# I79_018719 (Glutathione S-transferase A4), Cricetulus griseus [G3I5H1]

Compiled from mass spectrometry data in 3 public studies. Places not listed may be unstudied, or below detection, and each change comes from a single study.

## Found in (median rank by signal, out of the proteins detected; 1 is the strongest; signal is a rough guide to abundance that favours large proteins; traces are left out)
  CHO cells; rank 190 of 1100 (1 study)

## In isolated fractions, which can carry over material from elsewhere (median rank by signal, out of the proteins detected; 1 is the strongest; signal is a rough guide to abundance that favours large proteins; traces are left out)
  CHO cells, subcellular fractions pooled; rank 480 of 4600 (1 study)

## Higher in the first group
  CHO-K1 cells from 2 L bioreactor fed-batch cultivations; day 7 vs day 3 of fed-batch cultivation: 2.1-fold (n=3)